# GRH1 GRR1-like protein 1, Arabidopsis thaliana

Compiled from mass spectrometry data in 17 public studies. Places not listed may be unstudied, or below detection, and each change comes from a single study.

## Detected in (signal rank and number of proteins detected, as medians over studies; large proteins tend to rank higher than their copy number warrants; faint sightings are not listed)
root [no. 860 of 6600 (5 studies, 440 to 2200)]
seedling [no. 2200 of 5400 (7 studies, 1400 to 3700)]
whole plant [no. 2200 of 4300 (2 studies, 2000 to 2400)]
shoot [no. 2800 of 6100 (2 studies, 1600 to 4000)]
leaf epidermis (Arabidopsis thaliana with Fusarium graminearum) [no. 2500 of 3600 (1 study)]

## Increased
6-day-old Arabidopsis thaliana Col-0 seedlings; lincomycin vs untreated, in Col-0: 2.1-fold (n=3)

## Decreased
whole seedlings of Arabidopsis thaliana Col-0 grown 3 days in the dark; 24 h white light vs 0 h (etiolated): 2.3-fold (n=3)
whole seedlings of Arabidopsis thaliana Col-0 grown 3 days in the dark; 48 h white light vs 0 h (etiolated): 3.4-fold (n=3)
whole seedlings of Arabidopsis thaliana Col-0 grown 3 days in the dark; 72 h white light vs 0 h (etiolated): 2.1-fold (n=3)
whole seedlings of Arabidopsis thaliana Col-0 grown 3 days in the dark; 96 h white light vs 0 h (etiolated): 3-fold (n=3)
whole Arabidopsis thaliana plants; var1-1 mutant vs wild type, under cold stress at 12 °C: 2.1-fold (n=3)
Arabidopsis thaliana Col-0 plants; carbon starvation vs control with carbon: 2.1-fold (n=4)

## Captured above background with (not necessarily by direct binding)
roots of 3-week-old Arabidopsis thaliana seedlings; 5PCP-InsP5 bead pull-down vs control beads: quantified only in InsP7 analog beads (n=2)
shoots of 3-week-old Arabidopsis thaliana seedlings; 5PCP-InsP5 bead pull-down vs control beads: quantified only in InsP7 analog beads (n=2)